## FAF1 – Fas associated factor 1, Gallus gallus [A0A1D5NY89]

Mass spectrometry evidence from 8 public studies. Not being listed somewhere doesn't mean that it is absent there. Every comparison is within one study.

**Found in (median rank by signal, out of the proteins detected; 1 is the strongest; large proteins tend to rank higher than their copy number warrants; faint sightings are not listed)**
brain — rank 1800 of 6300 (1 study)
DT40 cells — rank 1700 of 5100 (2 studies, 1600 to 1900)
chondrogenic micromass culture — rank 2000 of 5900 (1 study)
embryonic fibroblasts — rank 1300 of 2300 (1 study)
bursa of Fabricius (Gallus gallus with Reticuloendotheliosis virus) — rank 2100 of 5600 (1 study)
midbrain — rank 2500 of 5800 (1 study)
liver — rank 3200 of 5300 (1 study)